SYF2, Pre-mRNA-splicing factor SYF2, Homo sapiens (entries 1 to 182 of 365)

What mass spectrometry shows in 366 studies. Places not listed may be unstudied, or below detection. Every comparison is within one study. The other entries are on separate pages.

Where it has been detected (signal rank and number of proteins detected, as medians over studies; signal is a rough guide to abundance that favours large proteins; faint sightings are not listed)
iPSC-derived midbrain progenitor cells — rank 750 of 6700 (1 study)
hematopoietic stem cells — rank 1100 of 3500 (1 study)
high-grade glioma — rank 1200 of 4600 (1 study)
neurons — rank 1600 of 5800 (1 study)
T-ALL cells — rank 1800 of 7500 (1 study)
MD55A3 cells — rank 1800 of 7700 (1 study)
double-positive cells — rank 1600 of 5800 (1 study)
OV231 cells — rank 2000 of 7200 (1 study)
stem cell-derived islets — rank 1800 of 4700 (1 study)
BLM cells — rank 2300 of 7700 (1 study)
PEO1 cells — rank 2100 of 6300 (1 study)
NT2-D1 cells — rank 1900 of 5000 (1 study)
Flp-In 293 cells — rank 2400 of 7700 (1 study)
embryoid bodies — rank 2400 of 7200 (1 study)
SNU-C5 cells (Homo sapiens with Escherichia coli) — rank 2800 of 9100 (1 study)
telencephalic organoids — rank 2300 of 5900 (1 study)
KM12C cells — rank 2500 of 6800 (1 study)
1321N1 cells — rank 3100 of 11000 (1 study)
SNU-C5 cells — rank 2700 of 8000 (1 study)
HEK293 Flp-In cells — rank 2800 of 8400 (1 study)
HCT-15 cells — rank 2300 of 5900 (2 studies, 2000 to 2700)
BEAS-2B cells — rank 2200 of 5200 (2 studies, 900 to 3600)
AML blasts — rank 2200 of 5000 (1 study)
HL-60 cells — rank 2300 of 5600 (2 studies, 2000 to 2600)
A431 cells — rank 2800 of 8000 (2 studies, 2700 to 2800)
mobilized peripheral blood CD34+ cells — rank 2900 of 8300 (1 study)
RC-K8 cells — rank 2800 of 7800 (1 study)
KM12L4a cells — rank 2400 of 5600 (1 study)
AMO-1 cells — rank 2300 of 5300 (1 study)
NCI-H2030 cells — rank 2900 of 7900 (1 study)
BeWo b30 cells — rank 2100 of 4000 (1 study)
CD34+ bone marrow cells — rank 2100 of 4100 (1 study)
IMR-90 cells — rank 2800 of 7500 (1 study)
NLF cells — rank 2000 of 3600 (1 study)
T-REx-293 cells — rank 2800 of 7100 (2 studies, 2000 to 3500)
SK-MEL-147 cells — rank 3000 of 8000 (1 study)
AML cells — rank 2700 of 6600 (1 study)
LPS141 cells — rank 3000 of 8200 (1 study)
proximal tubular epithelial cells — rank 2700 of 6400 (1 study)
CD4+ T cells — rank 3000 of 7700 (2 studies, 2200 to 3900)
SK-MEL-2 cells — rank 3100 of 8000 (1 study)
leukemic stem/progenitor cells — rank 3100 of 7800 (1 study)
iPSC-derived cardiomyocytes — rank 3600 of 11000 (1 study)
induced pluripotent stem cells — rank 3100 of 7800 (12 studies, middle half 2700 to 4300)
hESC-derived organoids — rank 3000 of 7200 (1 study)
OPM-2 cells — rank 3200 of 8100 (1 study)
LP-1 cells — rank 3200 of 8100 (1 study)
KYSE-270 cells — rank 3200 of 8300 (1 study)
osteosarcoma cells — rank 3000 of 7100 (1 study)
Merkel cell carcinoma xenograft tumor (Homo sapiens with Mus musculus) — rank 3700 of 11000 (1 study)
SCC13 cells — rank 2400 of 4400 (1 study)
OVCAR-8 cells — rank 3000 of 6600 (1 study)
OCI cells — rank 2000 of 2900 (1 study)
giant cell tumor of bone cells — rank 3100 of 7000 (1 study)
left ventricle — rank 2600 of 5000 (1 study)
LUHMES cells — rank 2500 of 4700 (2 studies, 1700 to 3400)
OV81.2 cells — rank 3100 of 7200 (1 study)
Jurkat cells — rank 3200 of 7100 (10 studies, middle half 3000 to 3900)
KM12SM cells — rank 3100 of 6700 (1 study)
BT-549 cells — rank 3100 of 7000 (3 studies, 2400 to 4800)
Flp-In T-REx 293 cells — rank 3400 of 8300 (1 study)
neural progenitor cells — rank 3200 of 7300 (3 studies, 2100 to 4300)
Hs 578T cells — rank 2800 of 5600 (2 studies, 1800 to 3900)
naive T cells — rank 2800 of 5400 (1 study)
MFM223 and MDA-MB-231 cells — rank 3200 of 6900 (1 study)
fibroblasts (Homo sapiens with Human betaherpesvirus 5) — rank 3200 of 6900 (1 study)
SW620 cells — rank 3200 of 6800 (3 studies, 3000 to 3800)
NCI-H1975 cells — rank 3400 of 7900 (1 study)
bone marrow plasma cells — rank 3000 of 5900 (1 study)
RPMI-8226 cells — rank 3100 of 6200 (2 studies)
U2OS cells — rank 3400 of 7500 (6 studies, 2100 to 5100)
T cells — rank 2700 of 4700 (2 studies, 2200 to 3200)
OVCAR-3 cells — rank 3700 of 8700 (2 studies, 2300 to 5000)
451Lu cells — rank 2500 of 4000 (1 study)
right atrium — rank 2900 of 5300 (1 study)
LS180 cells — rank 4200 of 11000 (1 study)
SK-N-BE(2) cells — rank 3100 of 6000 (1 study)
liver spheroids — rank 3100 of 5900 (1 study)
imBMEP-A cells — rank 2400 of 3500 (1 study)
VCaP cells — rank 3400 of 7100 (1 study)
HEK293T cells — rank 3400 of 7100 (19 studies, middle half 2900 to 3900)
induced neurons — rank 3600 of 7600 (3 studies, 1700 to 6200)
pericytes (Homo sapiens with Severe acute respiratory syndrome coronavirus 2) — rank 3300 of 6500 (1 study)
RH36 cells — rank 2700 of 4300 (1 study)
SW480 cells — rank 3700 of 7900 (5 studies, 2700 to 4000)
HCT116 cells — rank 3400 of 6700 (14 studies, middle half 2900 to 3700)
trophectoderm-like cells — rank 3900 of 8600 (1 study)
memory T cells — rank 3100 of 5500 (1 study)
soleus muscle — rank 3200 of 5800 (1 study)
A549-ACE2 cells (Homo sapiens with Severe acute respiratory syndrome-related coronavirus) — rank 3200 of 5700 (1 study)
colon goblet cells — rank 3500 of 6800 (1 study)
DLD-1 cells — rank 4100 of 9300 (2 studies, 3800 to 4400)
HEK293 cells — rank 3600 of 7200 (21 studies, middle half 3100 to 4100)
OCI-AML2 cells — rank 3100 of 5200 (2 studies, 2400 to 3800)
N/TERT-1 keratinocytes — rank 3600 of 6900 (1 study)
U937 cells — rank 3300 of 5800 (5 studies, 2100 to 3700)
BT-474 cells — rank 3700 of 7300 (2 studies, 2400 to 5000)
MDA-MB-468 cells — rank 4000 of 8800 (2 studies, 3700 to 4400)
SK-MEL-28 cells — rank 4500 of 11000 (1 study)
articular chondrocytes — rank 3700 of 7200 (1 study)
MEL202 R625G-DEG cells — rank 3900 of 7900 (1 study)
pericytes (Homo sapiens with Human immunodeficiency virus 1 with Severe acute respiratory syndrome coronavirus 2) — rank 3500 of 6500 (1 study)
MOLT-4 cells — rank 3100 of 5000 (1 study)
peripheral blood AML blasts — rank 3200 of 5500 (1 study)
bone marrow mesenchymal stem cells — rank 3700 of 7100 (1 study)
MDA-MB-231 cells — rank 3800 of 7300 (8 studies, middle half 2900 to 4500)
SH-SY5Y cells — rank 3900 of 8000 (10 studies, middle half 3500 to 4500)
RKO cells — rank 3700 of 7100 (4 studies, 3200 to 4800)
A375R cells — rank 3300 of 5600 (1 study)
HAP1 cells — rank 3800 of 7400 (6 studies, 2900 to 5700)
peripheral blood leukemia cells — rank 3300 of 5600 (3 studies, 2800 to 3300)
Kasumi-1 cells — rank 3000 of 4500 (2 studies, 1900 to 4100)
colorectal tumor — rank 4400 of 10000 (1 study)
MM.1S cells — rank 3500 of 6400 (6 studies, 2200 to 4300)
PC-3 cells — rank 3700 of 7000 (2 studies, 3500 to 4000)
embryonic stem cells — rank 4000 of 8000 (4 studies, 2800 to 5600)
Huh7 cells (Homo sapiens with SARS coronavirus) — rank 3600 of 6500 (1 study)
1BR3-hTERT cells — rank 3900 of 7400 (1 study)
NCI-H1568 cells — rank 3800 of 7200 (1 study)
KM12 cells — rank 3700 of 6700 (1 study)
MelJuSo cells — rank 3700 of 6700 (1 study)
pancreatic cancer cells — rank 3800 of 7000 (2 studies, 3500 to 4100)
tonsil — rank 3200 of 5000 (1 study)
SU.86.86 cells — rank 4000 of 7900 (1 study)
TEX cells — rank 3700 of 6800 (1 study)
SUM159PT cells — rank 3600 of 6400 (3 studies, 3600 to 4500)
fibroblasts — rank 3900 of 7200 (2 studies, 3800 to 3900)
DAOY cells — rank 3800 of 7000 (1 study)
cultured cancer cells — rank 4200 of 8300 (1 study)
SKM-1 cells — rank 3600 of 6000 (1 study)
A549 cells — rank 4000 of 7300 (13 studies, middle half 2900 to 4300)
MEG-01 cells — rank 4000 of 7400 (1 study)
CD4+CCR6+ T cells — rank 3300 of 5000 (1 study)
intestinal epithelial cell monolayers — rank 3400 of 5500 (1 study)
A375 cells — rank 3800 of 6800 (7 studies, 2100 to 4400)
UT-7 cells — rank 3600 of 5900 (1 study)
iPSC-derived endothelial cells — rank 3800 of 6700 (1 study)
22Rv1 cells — rank 3800 of 6700 (3 studies, 3100 to 3900)
K562 cells — rank 3900 of 7100 (13 studies, middle half 3000 to 4600)
colon organoids — rank 4000 of 7500 (1 study)
peripheral blood mononuclear cells — rank 3600 of 5900 (3 studies, 3100 to 4200)
A549-ACE2 cells (Homo sapiens with Severe acute respiratory syndrome coronavirus 2) — rank 3700 of 6000 (2 studies, 3200 to 4100)
jejunal mucosa — rank 3800 of 6400 (1 study)
SKOV3-IP1 cells — rank 3800 of 6300 (1 study)
EOL-1 cells — rank 3600 of 5900 (1 study)
VL-17A cells — rank 3700 of 6100 (1 study)
luminal progenitor cells — rank 3600 of 5800 (1 study)
NALM-6 cells — rank 4300 of 8100 (1 study)
PLB-985 cells — rank 3700 of 5900 (1 study)
HEL92.1.7 cells — rank 3600 of 5800 (1 study)
lymphoma cell lines — rank 4600 of 9100 (1 study)
SIG-M5 cells — rank 3700 of 5800 (1 study)
prostate cancer cells — rank 4700 of 9600 (1 study)
foreskin fibroblasts — rank 4100 of 7200 (1 study)
A549-ACE2 cells — rank 3700 of 6000 (2 studies, 3500 to 4000)
left atrium — rank 3500 of 5300 (1 study)
NB4 cells — rank 3800 of 6000 (1 study)
SD-1 cells — rank 3700 of 5700 (1 study)
skin tumor — rank 3900 of 6500 (1 study)
RS4;11 cells — rank 3700 of 5800 (1 study)
SaOS-2 cells — rank 3600 of 5400 (2 studies, 2500 to 4600)
H1299 cells — rank 4200 of 7500 (2 studies, 3500 to 5000)
OECM-1 cells — rank 4000 of 6700 (1 study)
U1 cells (Homo sapiens with Human immunodeficiency virus 1) — rank 3900 of 6400 (1 study)
hTERT RPE-1 cells — rank 4200 of 7100 (1 study)
MV4-11 cells — rank 4000 of 6700 (5 studies, 1700 to 4600)
colorectal cancer organoids — rank 4000 of 6400 (1 study)
KG-1a cells — rank 3800 of 6000 (1 study)
glioblastoma cells — rank 4200 of 7200 (1 study)
OCI-AML5 cells — rank 3800 of 5900 (1 study)
HepG2 cells — rank 4200 of 7200 (7 studies, 1200 to 5600)
THP-1 cells — rank 3900 of 6000 (5 studies, 1700 to 4400)
MCF7 cells — rank 4400 of 7900 (8 studies, middle half 3900 to 5200)
GAMG cells — rank 4200 of 7000 (2 studies, 3400 to 5000)
MM6 cells — rank 3900 of 5900 (1 study)
QBI-293 cells — rank 4200 of 7000 (1 study)
Mono-Mac-6 cells — rank 3900 of 6000 (1 study)
gastric cancer cell lines — rank 4400 of 7500 (1 study)
jejunal enterocytes — rank 4000 of 6200 (1 study)
Ramos cells — rank 4200 of 6700 (2 studies, 3800 to 4600)
PL-21 cells — rank 3900 of 5700 (1 study)
jejunal enteroids — rank 4200 of 6700 (1 study)